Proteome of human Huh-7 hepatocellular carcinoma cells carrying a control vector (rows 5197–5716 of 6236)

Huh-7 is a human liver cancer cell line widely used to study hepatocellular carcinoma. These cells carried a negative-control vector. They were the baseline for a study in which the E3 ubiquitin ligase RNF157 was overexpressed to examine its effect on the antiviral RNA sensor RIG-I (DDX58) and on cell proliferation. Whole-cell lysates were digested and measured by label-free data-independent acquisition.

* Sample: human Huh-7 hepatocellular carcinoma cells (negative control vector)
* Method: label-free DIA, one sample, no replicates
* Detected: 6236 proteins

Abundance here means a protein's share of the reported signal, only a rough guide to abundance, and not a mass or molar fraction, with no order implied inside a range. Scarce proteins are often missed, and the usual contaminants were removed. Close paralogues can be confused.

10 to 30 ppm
gene	protein
ABCA3	Phospholipid-transporting ATPase ABCA3
ABCC5	ATP-binding cassette sub-family C member 5
ABCD4	Lysosomal cobalamin transporter ABCD4
ABHD4	(Lyso)-N-acylphosphatidylethanolamine lipase
ABL1	Tyrosine-protein kinase ABL1
ACAD10	Acyl-CoA dehydrogenase family member 10
ACTR5	Actin-related protein 5
ACTR8	Actin-related protein 8
ADCY6	Adenylate cyclase type 6
ADCY9	Adenylate cyclase type 9
ADGRG1	Adhesion G-protein coupled receptor G1
ADSS1	Adenylosuccinate synthetase isozyme 1
AGAP1	Arf-GAP with GTPase, ANK repeat and PH domain-containing protein 1
AGO1	Protein argonaute-1
ALAD	Delta-aminolevulinic acid dehydratase
ALDH1L2	Mitochondrial 10-formyltetrahydrofolate dehydrogenase
AMBRA1	Activating molecule in BECN1-regulated autophagy protein 1
ANKRD13A	Ankyrin repeat domain-containing protein 13A
ANKRD50	Ankyrin repeat domain-containing protein 50
ANKS1A	Ankyrin repeat and SAM domain-containing protein 1A
ANKS3	Ankyrin repeat and SAM domain-containing protein 3
AP4B1	AP-4 complex subunit beta-1
AP4E1	AP-4 complex subunit epsilon-1
AP4M1	AP-4 complex subunit mu-1
AP5Z1	AP-5 complex subunit zeta-1
APAF1	Apoptotic protease-activating factor 1
APC	Adenomatous polyposis coli protein
APOBEC3A	DNA dC->dU-editing enzyme APOBEC-3A
ARB2A	Cotranscriptional regulator ARB2A
ARFGAP3	ADP-ribosylation factor GTPase-activating protein 3
ARFRP1	ADP-ribosylation factor-related protein 1
ARG2	Arginase-2, mitochondrial
ARHGAP29	Rho GTPase-activating protein 29
ARHGEF12	Rho guanine nucleotide exchange factor 12
ARHGEF17	Rho guanine nucleotide exchange factor 17
ARHGEF40	Rho guanine nucleotide exchange factor 40
ARMC9	LisH domain-containing protein ARMC9
ARNT	Aryl hydrocarbon receptor nuclear translocator
ARRDC1	Arrestin domain-containing protein 1
ARSA	Arylsulfatase A
ATF6B	Cyclic AMP-dependent transcription factor ATF-6 beta
ATP11B	Phospholipid-transporting ATPase IF
ATP13A3	Polyamine-transporting ATPase 13A3
ATP7A	Copper-transporting ATPase 1
AVL9	Late secretory pathway protein AVL9 homolog
B4GALT4	Beta-1,4-galactosyltransferase 4
BAZ2A	Bromodomain adjacent to zinc finger domain protein 2A
BCL2L12	Bcl-2-like protein 12
BCL3	B-cell lymphoma 3 protein
BECN1	Beclin-1
BIRC2	Baculoviral IAP repeat-containing protein 2
BLOC1S4	Biogenesis of lysosome-related organelles complex 1 subunit 4
BNIP2	BCL2/adenovirus E1B 19 kDa protein-interacting protein 2
BRCA1	Breast cancer type 1 susceptibility protein
BRPF1	Peregrin
BUB1	Mitotic checkpoint serine/threonine-protein kinase BUB1
C19orf47	Uncharacterized protein C19orf47
C1GALT1	Glycoprotein-N-acetylgalactosamine 3-beta-galactosyltransferase 1
C1GALT1C1	C1GALT1-specific chaperone 1
C1orf174	UPF0688 protein C1orf174
C1orf198	Uncharacterized protein C1orf198
C6orf47	Uncharacterized protein C6orf47
C7orf25	UPF0415 protein C7orf25
CARD10	Caspase recruitment domain-containing protein 10
CARD14	Caspase recruitment domain-containing protein 14
CARNMT1	Carnosine N-methyltransferase
CASKIN2	Caskin-2
CBR4	3-oxoacyl-[acyl-carrier-protein] reductase
CBX6	Chromobox protein homolog 6
CCDC71L	Coiled-coil domain-containing protein 71L
CCDC9B	Coiled-coil domain-containing protein 9B
CCNL1	Cyclin-L1
CDCA8	Borealin
CDK8	Cyclin-dependent kinase 8
CDYL2	Chromodomain Y-like protein 2
CENPM	Centromere protein M
CENPS	Centromere protein S
CEP250	Centrosome-associated protein CEP250
CEP63	Centrosomal protein of 63 kDa
CEP85	Centrosomal protein of 85 kDa
CETN3	Centrin-3
CFAP36	Cilia- and flagella-associated protein 36
CHMP6	Charged multivesicular body protein 6
CIAO2B	Cytosolic iron-sulfur assembly component 2B
CIB1	Calcium and integrin-binding protein 1
CINP	Cyclin-dependent kinase 2-interacting protein
CKAP2L	Cytoskeleton-associated protein 2-like
CLIC2	Chloride intracellular channel protein 2
CLIC3	Chloride intracellular channel protein 3
CLN5	Bis(monoacylglycero)phosphate synthase CLN5
CNNM2	Metal transporter CNNM2
CNOT4	CCR4-NOT transcription complex subunit 4
COBL	Protein cordon-bleu
COG2	Conserved oligomeric Golgi complex subunit 2
COL5A1	Collagen alpha-1(V) chain
CPA4	Carboxypeptidase A4
CRABP2	Cellular retinoic acid-binding protein 2
CRBN	Protein cereblon
CRYBG3	Very large A-kinase anchor protein
CST3	Cystatin-C
CTNNAL1	Alpha-catulin
CUL7	Cullin-7
CWF19L2	CWF19-like protein 2
CYTH2	Cytohesin-2
DAB2IP	Disabled homolog 2-interacting protein
DALRD3	DALR anticodon-binding domain-containing protein 3
DDX59	Probable ATP-dependent RNA helicase DDX59
DENND1A	DENN domain-containing protein 1A
DENND4A	C-myc promoter-binding protein
DHX32	Putative pre-mRNA-splicing factor ATP-dependent RNA helicase DHX32
DMTN	Dematin
DNAJB2	DnaJ homolog subfamily B member 2
DNAJC16	DnaJ homolog subfamily C member 16
DNAJC5	DnaJ homolog subfamily C member 5
DNAL4	Dynein axonemal light chain 4
DNTTIP1	Deoxynucleotidyltransferase terminal-interacting protein 1
DPH7	Diphthine methyltransferase
DPYD	Dihydropyrimidine dehydrogenase [NADP(+)]
DTWD1	tRNA-uridine aminocarboxypropyltransferase 1
DVL3	Segment polarity protein dishevelled homolog DVL-3
DYNC2I2	Cytoplasmic dynein 2 intermediate chain 2
DYRK1A	Dual specificity tyrosine-phosphorylation-regulated kinase 1A
E2F4	Transcription factor E2F4
EARS2	Nondiscriminating glutamyl-tRNA synthetase EARS2, mitochondrial
EGFL7	Epidermal growth factor-like protein 7
EHBP1	EH domain-binding protein 1
EIF1AD	Probable RNA-binding protein EIF1AD
EIF5A2	Eukaryotic translation initiation factor 5A-2
ELP5	Elongator complex protein 5
EMSY	BRCA2-interacting transcriptional repressor EMSY
EP400	E1A-binding protein p400
EPB41L5	Band 4.1-like protein 5
EPHB4	Ephrin type-B receptor 4
EPN2	Epsin-2
ERF	ETS domain-containing transcription factor ERF
ERG28	Ergosterol biosynthetic protein 28 homolog
EVL	Ena/VASP-like protein
EXOC6	Exocyst complex component 6
EXOG	Nuclease EXOG, mitochondrial
EYA3	Protein phosphatase EYA3
EZH2	Histone-lysine N-methyltransferase EZH2
FAM111A	Serine protease FAM111A
FAM120C	Constitutive coactivator of PPAR-gamma-like protein 2
FAM20B	Glycosaminoglycan xylosylkinase
FAM241A	Uncharacterized protein FAM241A
FAM83G	Protein FAM83G
FAM98C	Protein FAM98C
FBXL12	F-box/LRR-repeat protein 12
FBXL3	F-box/LRR-repeat protein 3
FBXO6	F-box only protein 6
FCSK	L-fucose kinase
FER	Tyrosine-protein kinase Fer
FGD1	FYVE, RhoGEF and PH domain-containing protein 1
FGD4	FYVE, RhoGEF and PH domain-containing protein 4
FIGNL1	Fidgetin-like protein 1
FKBP7	Peptidyl-prolyl cis-trans isomerase FKBP7
FKBPL	FK506-binding protein-like
FMNL3	Formin-like protein 3
FOSL1	Fos-related antigen 1
FPGT	Fucose-1-phosphate guanylyltransferase
FSTL3	Follistatin-related protein 3
FYN	Tyrosine-protein kinase Fyn
GABPB1	GA-binding protein subunit beta-1
GATC	Glutamyl-tRNA(Gln) amidotransferase subunit C, mitochondrial
GDPD3	Lysophospholipase D GDPD3
GLA	Alpha-galactosidase A
GON4L	GON-4-like protein
GORAB	RAB6-interacting golgin
GPATCH11	G patch domain-containing protein 11
GPATCH2	G patch domain-containing protein 2
GPNMB	Transmembrane glycoprotein NMB
GPRC5C	G-protein coupled receptor family C group 5 member C
GPRIN1	G protein-regulated inducer of neurite outgrowth 1
GPSM1	G-protein-signaling modulator 1
GRB7	Growth factor receptor-bound protein 7
GRK2	Beta-adrenergic receptor kinase 1
GSTCD	Glutathione S-transferase C-terminal domain-containing protein
HABP4	Intracellular hyaluronan-binding protein 4
HACD1	Very-long-chain (3R)-3-hydroxyacyl-CoA dehydratase 1
HASPIN	Serine/threonine-protein kinase haspin
HDAC4	Histone deacetylase 4
HEATR5B	HEAT repeat-containing protein 5B
HEATR6	HEAT repeat-containing protein 6
HELZ	Probable helicase with zinc finger domain
HEMK2	Methyltransferase HEMK2
HERPUD1	Homocysteine-responsive endoplasmic reticulum-resident ubiquitin-like domain member 1 protein
HMG20B	SWI/SNF-related matrix-associated actin-dependent regulator of chromatin subfamily E member 1-related
HMGN1	Non-histone chromosomal protein HMG-14
HMMR	Hyaluronan mediated motility receptor
HOXC10	Homeobox protein Hox-C10
HUS1	Checkpoint protein HUS1
IGFBP4	Insulin-like growth factor-binding protein 4
IMPACT	Protein IMPACT
INIP	SOSS complex subunit C
INPP5B	Type II inositol 1,4,5-trisphosphate 5-phosphatase
INPP5K	Inositol polyphosphate 5-phosphatase K
IQGAP2	Ras GTPase-activating-like protein IQGAP2
IQSEC2	IQ motif and SEC7 domain-containing protein 2
IRAK1	Interleukin-1 receptor-associated kinase 1
IRAK4	Interleukin-1 receptor-associated kinase 4
ITFG2	KICSTOR complex protein ITFG2
ITPRIPL2	Inositol 1,4,5-trisphosphate receptor-interacting protein-like 2
KANK1	KN motif and ankyrin repeat domain-containing protein 1
KANSL1	KAT8 regulatory NSL complex subunit 1
KAT6A	Histone acetyltransferase KAT6A
KCT2	Keratinocyte-associated transmembrane protein 2
KDM1B	Lysine-specific histone demethylase 2
KDM2B	Lysine-specific demethylase 2B
KDM3A	Lysine-specific demethylase 3A
KDM4A	Lysine-specific demethylase 4A
KIF16B	Kinesin-like protein KIF16B
KIRREL1	Kin of IRRE-like protein 1
KPTN	KICSTOR complex protein kaptin
L1RE1	LINE-1 retrotransposable element ORF1 protein
L3MBTL2	Lethal(3)malignant brain tumor-like protein 2
LAGE3	EKC/KEOPS complex subunit LAGE3
LCMT2	tRNA wybutosine-synthesizing protein 4
LGALSL	Galectin-related protein
LHPP	Phospholysine phosphohistidine inorganic pyrophosphate phosphatase
LLGL1	Lethal(2) giant larvae protein homolog 1
LRCH3	DISP complex protein LRCH3
LRP8	Low-density lipoprotein receptor-related protein 8
LRRC42	Leucine-rich repeat-containing protein 42
MAN1A2	Mannosyl-oligosaccharide 1,2-alpha-mannosidase IB
MANEA	Glycoprotein endo-alpha-1,2-mannosidase
MAP2K7	Dual specificity mitogen-activated protein kinase kinase 7
MAP3K7	Mitogen-activated protein kinase kinase kinase 7
MCUB	Calcium uniporter regulatory subunit MCUb, mitochondrial
ME3	NADP-dependent malic enzyme, mitochondrial
MEAF6	Chromatin modification-related protein MEAF6
METTL15	12S rRNA N(4)-cytidine methyltransferase METTL15
METTL26	Methyltransferase-like 26
MEX3D	RNA-binding protein MEX3D
MFSD1	Lysosomal dipeptide transporter MFSD1
MICAL1	[F-actin]-monooxygenase MICAL1
MICAL3	[F-actin]-monooxygenase MICAL3
MICALL2	MICAL-like protein 2
MIF4GD	MIF4G domain-containing protein
MLLT1	Protein ENL
MMS22L	Protein MMS22-like
MORC3	MORC family CW-type zinc finger protein 3
MOSPD1	Motile sperm domain-containing protein 1
MRPS33	Small ribosomal subunit protein mS33
MRTFA	Myocardin-related transcription factor A
MSL3	MSL complex subunit 3
MST1R	Macrophage-stimulating protein receptor
MTERF4	Transcription termination factor 4, mitochondrial
MTIF2	Translation initiation factor IF-2, mitochondrial
MTM1	Myotubularin
MTMR1	Phosphatidylinositol-3-phosphate phosphatase MTMR1
MTMR3	Phosphatidylinositol-3,5-bisphosphate 3-phosphatase MTMR3
MTMR9	Myotubularin-related protein 9
MUL1	Mitochondrial ubiquitin ligase activator of NFKB 1
MYO19	Unconventional myosin-XIX
MYO5A	Unconventional myosin-Va
NAGA	Alpha-N-acetylgalactosaminidase
NAGPA	N-acetylglucosamine-1-phosphodiester alpha-N-acetylglucosaminidase
NBEAL2	Neurobeachin-like protein 2
NBR1	Next to BRCA1 gene 1 protein
NCKAP5L	Nck-associated protein 5-like
NCOA3	Nuclear receptor coactivator 3
NCOA4	Nuclear receptor coactivator 4
NECTIN3	Nectin-3
NEK7	Serine/threonine-protein kinase Nek7
NEXN	Nexilin
NLRX1	NLR family member X1
NME6	Nucleoside diphosphate kinase 6
NOA1	Nitric oxide-associated protein 1
NOL4L	Nucleolar protein 4-like
NOM1	Nucleolar MIF4G domain-containing protein 1
NOS1AP	Carboxyl-terminal PDZ ligand of neuronal nitric oxide synthase protein
NPR1	Atrial natriuretic peptide receptor 1
NR1H2	Oxysterols receptor LXR-beta
NR2C2	Nuclear receptor subfamily 2 group C member 2
NT5C3B	7-methylguanosine phosphate-specific 5'-nucleotidase
NTHL1	Endonuclease III-like protein 1
NUBP2	Cytosolic Fe-S cluster assembly factor NUBP2
NYAP2	Neuronal tyrosine-phosphorylated phosphoinositide-3-kinase adapter 2
OBI1	ORC ubiquitin ligase 1
OFD1	Centriole and centriolar satellite protein OFD1
OGG1	N-glycosylase/DNA lyase
OS9	Protein OS-9
OSBPL1A	Oxysterol-binding protein-related protein 1
OSBPL5	Oxysterol-binding protein-related protein 5
OSTF1	Osteoclast-stimulating factor 1
OTUD5	OTU domain-containing protein 5
OTUD7B	OTU domain-containing protein 7B
OXR1	Oxidation resistance protein 1
OXSM	3-oxoacyl-[acyl-carrier-protein] synthase, mitochondrial
PALS1	Protein PALS1
PARS2	Probable proline--tRNA ligase, mitochondrial
PCDH1	Protocadherin-1
PCLAF	PCNA-associated factor
PDCD7	Programmed cell death protein 7
PDCL	Phosducin-like protein
PDE8B	High affinity cAMP-specific and IBMX-insensitive 3',5'-cyclic phosphodiesterase 8B
PEX13	Peroxisomal membrane protein PEX13
PFKFB3	6-phosphofructo-2-kinase/fructose-2,6-bisphosphatase 3
PGAP4	GPI-N-acetylgalactosamine transferase PGAP4
PHF2	Lysine-specific demethylase PHF2
PHYH	Phytanoyl-CoA dioxygenase, peroxisomal
PIGA	Phosphatidylinositol N-acetylglucosaminyltransferase subunit A
PIGH	Phosphatidylinositol N-acetylglucosaminyltransferase subunit H
PINX1	PIN2/TERF1-interacting telomerase inhibitor 1
PITPNM1	Membrane-associated phosphatidylinositol transfer protein 1
PKMYT1	Membrane-associated tyrosine- and threonine-specific cdc2-inhibitory kinase
PLEK2	Pleckstrin-2
PLEKHG4	Puratrophin-1
PLXNA1	Plexin-A1
PMS2	Mismatch repair endonuclease PMS2
PNPLA2	Patatin-like phospholipase domain-containing protein 2
POGK	Pogo transposable element with KRAB domain
POMK	Protein O-mannose kinase
PON2	Serum paraoxonase/arylesterase 2
PPM1B	Protein phosphatase 1B
PPP1R12C	Protein phosphatase 1 regulatory subunit 12C
PPP1R21	Protein phosphatase 1 regulatory subunit 21
PPP1R9A	Neurabin-1
PRDM10	PR domain zinc finger protein 10
PRKAR1B	cAMP-dependent protein kinase type I-beta regulatory subunit
PRKCZ	Protein kinase C zeta type
PRMT9	Protein arginine N-methyltransferase 9
PROS1	Vitamin K-dependent protein S
PRR12	Proline-rich protein 12
PRR14	Proline-rich protein 14
PRR5L	Proline-rich protein 5-like
PTAR1	Protein prenyltransferase alpha subunit repeat-containing protein 1
PTPRS	Receptor-type tyrosine-protein phosphatase S
PUSL1	tRNA pseudouridine synthase-like 1
PYGO2	Pygopus homolog 2
QSOX1	Sulfhydryl oxidase 1
QTRT2	Queuine tRNA-ribosyltransferase accessory subunit 2
RAB24	Ras-related protein Rab-24
RAB4B	Ras-related protein Rab-4B
RAD51C	DNA repair protein RAD51 homolog 3
RAD54B	DNA repair and recombination protein RAD54B
RALGAPA1	Ral GTPase-activating protein subunit alpha-1
RAPGEF6	Rap guanine nucleotide exchange factor 6
RBSN	Rabenosyn-5
RDH14	Retinol dehydrogenase 14
REEP4	Receptor expression-enhancing protein 4
RFWD3	E3 ubiquitin-protein ligase RFWD3
RILP	Rab-interacting lysosomal protein
RILPL1	RILP-like protein 1
RMI2	RecQ-mediated genome instability protein 2
RMND5A	E3 ubiquitin-protein transferase RMND5A
RNF169	E3 ubiquitin-protein ligase RNF169
RNF220	E3 ubiquitin-protein ligase RNF220
RNPC3	RNA-binding region-containing protein 3
RPAP2	Putative RNA polymerase II subunit B1 CTD phosphatase RPAP2
RREB1	Ras-responsive element-binding protein 1
RRP36	Ribosomal RNA processing protein 36 homolog
S100A14	Protein S100-A14
S100A2	Protein S100-A2
SAAL1	Protein SAAL1
SASS6	Spindle assembly abnormal protein 6 homolog
SAV1	Protein salvador homolog 1
SCAI	Protein SCAI
SCFD2	Sec1 family domain-containing protein 2
SERPINE1	Plasminogen activator inhibitor 1
SETD6	N-lysine methyltransferase SETD6
SETX	Probable helicase senataxin
SGF29	SAGA-associated factor 29
SH3BP2	SH3 domain-binding protein 2
SH3BP5L	SH3 domain-binding protein 5-like
SHOC2	Leucine-rich repeat protein SHOC-2
SIL1	Nucleotide exchange factor SIL1
SIPA1L3	Signal-induced proliferation-associated 1-like protein 3
SLC1A4	Neutral amino acid transporter A
SLC25A21	Mitochondrial 2-oxodicarboxylate carrier
SLC6A8	Sodium- and chloride-dependent creatine transporter 1
SMIM7	Small integral membrane protein 7
SMYD2	N-lysine methyltransferase SMYD2
SNX7	Sorting nexin-7
SORT1	Sortilin
SP3	Transcription factor Sp3
SPC25	Kinetochore protein Spc25
SPIN2A/SPIN2B	Spindlin-2A
SPRYD3	SPRY domain-containing protein 3
SRCAP	Helicase SRCAP
SS18	Protein SSXT
SS18L2	SS18-like protein 2
SSH3	Protein phosphatase Slingshot homolog 3
STAMBPL1	AMSH-like protease
STEEP1	STING ER exit protein
STIM2	Stromal interaction molecule 2
STK38L	Serine/threonine-protein kinase 38-like
STX17	Syntaxin-17
SUZ12	Polycomb protein SUZ12
SYDE1	Rho GTPase-activating protein SYDE1
SYNJ2	Synaptojanin-2
TAB3	TGF-beta-activated kinase 1 and MAP3K7-binding protein 3
TAF1B	TATA box-binding protein-associated factor RNA polymerase I subunit B
TAF2	Transcription initiation factor TFIID subunit 2
TAF4	Transcription initiation factor TFIID subunit 4
TAPT1	Transmembrane anterior posterior transformation protein 1 homolog
TBC1D10A	TBC1 domain family member 10A
TCEAL1	Transcription elongation factor A protein-like 1
TCF25	Ribosome quality control complex subunit TCF25
TCF3	Transcription factor E2-alpha
TENT4B	Terminal nucleotidyltransferase 4B
TEPSIN	AP-4 complex accessory subunit Tepsin
TFAP2A	Transcription factor AP-2-alpha
TGFBR1	TGF-beta receptor type-1
THAP12	52 kDa repressor of the inhibitor of the protein kinase
THEM4	Acyl-coenzyme A thioesterase THEM4
TIMM23	Mitochondrial import inner membrane translocase subunit Tim23
TIMP2	Metalloproteinase inhibitor 2
TIPIN	TIMELESS-interacting protein
TLCD3A	TLC domain-containing protein 3A
TM2D3	TM2 domain-containing protein 3
TMEM135	Transmembrane protein 135
TMEM168	Transmembrane protein 168
TMEM185A/TMEM185B	Transmembrane protein 185A
TMEM63A	Mechanosensitive cation channel TMEM63A
TNFAIP1	BTB/POZ domain-containing adapter for CUL3-mediated RhoA degradation protein 2
TNFRSF10A	Tumor necrosis factor receptor superfamily member 10A
TNK1	Non-receptor tyrosine-protein kinase TNK1
TNKS	Poly [ADP-ribose] polymerase tankyrase-1
TNS4	Tensin-4
TOP3A	DNA topoisomerase 3-alpha
TP53BP2	Apoptosis-stimulating of p53 protein 2
TPRG1L	Tumor protein p63-regulated gene 1-like protein
TRAPPC1	Trafficking protein particle complex subunit 1
TRAPPC6B	Trafficking protein particle complex subunit 6B
TRIM21	E3 ubiquitin-protein ligase TRIM21
TRIM27	Zinc finger protein RFP
TRIM38	E3 ubiquitin-protein ligase TRIM38
TRIM4	E3 ubiquitin-protein ligase TRIM4
TRIM41	E3 ubiquitin-protein ligase TRIM41
TTC28	Tetratricopeptide repeat protein 28
TTC39C	Tetratricopeptide repeat protein 39C
TTC7A	Tetratricopeptide repeat protein 7A
TTC9C	Tetratricopeptide repeat protein 9C
TTL	Tubulin--tyrosine ligase
TYW5	tRNA wybutosine-synthesizing protein 5
UEVLD	Ubiquitin-conjugating enzyme E2 variant 3
UGGT2	UDP-glucose:glycoprotein glucosyltransferase 2
USF1	Upstream stimulatory factor 1
USP22	Ubiquitin carboxyl-terminal hydrolase 22
UTP11	Probable U3 small nucleolar RNA-associated protein 11
UXS1	UDP-glucuronic acid decarboxylase 1
VEZT	Vezatin
VGLL4	Transcription cofactor vestigial-like protein 4
VPS26C	Vacuolar protein sorting-associated protein 26C
VPS39	Vam6/Vps39-like protein
VPS8	Vacuolar protein sorting-associated protein 8 homolog
WDR47	WD repeat-containing protein 47
WDR81	WD repeat-containing protein 81
WDR89	WD repeat-containing protein 89
WDR91	WD repeat-containing protein 91
WWOX	WW domain-containing oxidoreductase
YOD1	Ubiquitin thioesterase OTU1
YY2	Transcription factor YY2
ZBTB38	Zinc finger and BTB domain-containing protein 38
ZC2HC1A	Zinc finger C2HC domain-containing protein 1A
ZDHHC3	Palmitoyltransferase ZDHHC3
ZFTRAF1	Zinc finger TRAF-type-containing protein 1
ZFYVE19	Abscission/NoCut checkpoint regulator
ZHX3	Zinc fingers and homeoboxes protein 3
ZMYM1	Zinc finger MYM-type protein 1
ZMYM3	Zinc finger MYM-type protein 3
ZNF217	Zinc finger protein 217
ZNF460	Zinc finger protein 460
ZNF512	Zinc finger protein 512
ZNF592	Zinc finger protein 592
ZNF740	Zinc finger protein 740
ZSWIM8	Zinc finger SWIM domain-containing protein 8
ZXDA/ZXDB	Zinc finger X-linked protein ZXDA
ZYG11B	Protein zyg-11 homolog B
ZZEF1	Zinc finger ZZ-type and EF-hand domain-containing protein 1

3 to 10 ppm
symbol	description
AGGF1	Angiogenic factor with G patch and FHA domains 1
AGO4	Protein argonaute-4
AP5S1	AP-5 complex subunit sigma-1
ARHGAP23	Rho GTPase-activating protein 23
ATP11C	Phospholipid-transporting ATPase IG
ATRN	Attractin
BCOR	BCL-6 corepressor
CASP3	Caspase-3
CCDC85C	Coiled-coil domain-containing protein 85C
CDC20	Cell division cycle protein 20 homolog
CENPC	Centromere protein C
CENPH	Centromere protein H
CWC25	Pre-mRNA-splicing factor CWC25 homolog
DOCK9	Dedicator of cytokinesis protein 9
DONSON	Protein downstream neighbor of Son
DVL1/DVL1P1	Segment polarity protein dishevelled homolog DVL-1
EEIG2	EEIG family member 2
ELF2	ETS-related transcription factor Elf-2
ENGASE	Cytosolic endo-beta-N-acetylglucosaminidase
EXTL2	Exostosin-like 2
FLYWCH1	FLYWCH-type zinc finger-containing protein 1
JADE2	E3 ubiquitin-protein ligase Jade-2
KAT5	Histone acetyltransferase KAT5
L3HYPDH	Trans-3-hydroxy-L-proline dehydratase
LENG9	Leukocyte receptor cluster member 9
LGALS8	Galectin-8
LMBRD1	Lysosomal cobalamin transport escort protein LMBD1
MBD1	Methyl-CpG-binding domain protein 1
MRPL15	Large ribosomal subunit protein uL15m
MRPL55	Large ribosomal subunit protein mL55
NCOA6	Nuclear receptor coactivator 6
NEURL4	Neuralized-like protein 4
PIP5K1C	Phosphatidylinositol 4-phosphate 5-kinase type-1 gamma
PLPP6	Polyisoprenoid diphosphate/phosphate phosphohydrolase PLPP6
POM121	Nuclear envelope pore membrane protein POM 121
PTPRK	Receptor-type tyrosine-protein phosphatase kappa
RGPD5	RANBP2-like and GRIP domain-containing protein 5/6
RND3	Rho-related GTP-binding protein RhoE
SOS1	Son of sevenless homolog 1
STK32C	Serine/threonine-protein kinase 32C
TOP3B	DNA topoisomerase 3-beta-1
TRIM32	E3 ubiquitin-protein ligase TRIM32
TUT1	Speckle targeted PIP5K1A-regulated poly(A) polymerase
ULK3	Serine/threonine-protein kinase ULK3
WNT5A	Protein Wnt-5a
ZBTB20	Zinc finger and BTB domain-containing protein 20
ZFP36L2	mRNA decay activator protein ZFP36L2
ZHX1	Zinc fingers and homeoboxes protein 1
ZNF331	Zinc finger protein 331